Title: fscn1b (Fascin), Danio rerio [A0A0A0MPL5]

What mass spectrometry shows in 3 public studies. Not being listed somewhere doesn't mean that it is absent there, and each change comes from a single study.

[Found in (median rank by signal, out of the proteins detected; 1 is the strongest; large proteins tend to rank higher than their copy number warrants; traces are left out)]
• telencephalon | #140 of 700 (1 study)
• embryo | #890 of 7700 (1 study)
• tectum and habenula | #270 of 720 (1 study)
• larva | #2700 of 6000 (1 study)

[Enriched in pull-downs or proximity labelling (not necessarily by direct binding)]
• BONCAT (DBCO-agarose click) pull-downs from whole zebrafish larvae; AHA-labeled (4 mM, 48 h) vs unlabeled control: quantified only in AHA 48 h (n=3)